**Drosophila melanogaster Proteasome subunit alpha type-1 (Prosalpha6) [P12881]**

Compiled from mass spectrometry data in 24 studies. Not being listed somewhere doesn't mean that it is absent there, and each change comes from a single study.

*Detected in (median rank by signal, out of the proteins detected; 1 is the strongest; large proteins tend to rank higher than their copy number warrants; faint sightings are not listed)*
- preblastoderm embryo extract | rank 79 of 2500 (1 study)
- testis | rank 140 of 5700 (1 study)
- S2 cells | rank 110 of 1400 (1 study)
- S2 cells (Drosophila melanogaster with Cricket paralysis virus) | rank 110 of 1400 (1 study)
- embryo | rank 160 of 1600 (1 study)
- prepupa | rank 340 of 6900 (1 study)
- S2R+ cells | rank 300 of 4200 (1 study)
- larva | rank 420 of 5100 (2 studies, 340 to 500)
- whole body | rank 420 of 3100 (3 studies, 340 to 770)
- head | rank 550 of 4600 (4 studies, 280 to 840)
- midgut | rank 410 of 1400 (3 studies, 330 to 890)
- flight muscle | rank 600 of 2200 (1 study)
- trachea | rank 340 of 700 (1 study)

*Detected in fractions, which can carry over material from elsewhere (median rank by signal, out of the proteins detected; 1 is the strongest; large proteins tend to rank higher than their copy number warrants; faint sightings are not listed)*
- L2-4 cells, cytoplasm | rank 220 of 3300 (1 study)
- L2-4 cells, membranes | rank 310 of 3900 (1 study)
- L2-4 cells, soluble nuclear extract | rank 340 of 3800 (1 study)
- L2-4 cells, chromatin | rank 440 of 3400 (1 study)
- brain, mitochondria | rank 360 of 2000 (1 study)

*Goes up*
- P. entomophila infection (6 h) vs uninfected, in dissected guts of adult male Drosophila melanogaster: 1.6-fold (n=5)
- P. entomophila infection (16 h) vs uninfected, in dissected guts of adult male Drosophila melanogaster: 1.9-fold (n=5)
- P. entomophila infection (16 h) vs uninfected, in dissected guts of adult female Drosophila melanogaster: 2.2-fold (n=5)
- salm knockdown vs wild type, in indirect flight muscles of adult Drosophila melanogaster: 1.6-fold (n=2)

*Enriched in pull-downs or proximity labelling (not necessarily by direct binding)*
- cytosolic V5-TurboID vs lacZ without TurboID, in NeutrAvidin pull-downs of biotinylated proteins from fat body of Drosophila melanogaster larvae 6 h after wing imaginal disc ablation: 24-fold (n=3)
- cytosolic V5-TurboID vs lacZ without TurboID, in NeutrAvidin pull-downs of biotinylated proteins from fat body of Drosophila melanogaster larvae 0 h after wing imaginal disc ablation: 6.3-fold (n=3)
- anti-BRP immunoprecipitation vs IgG control, in immunoprecipitates from synaptosome preparations of adult Drosophila melanogaster heads: 13-fold (n=4)
- Cmb:GFP with GFP nanobody-TurboID vs flies without Cmb:GFP, in streptavidin pull-downs from testes lysates of Drosophila expressing GFP nanobody-TurboID: 2.1-fold (n=3)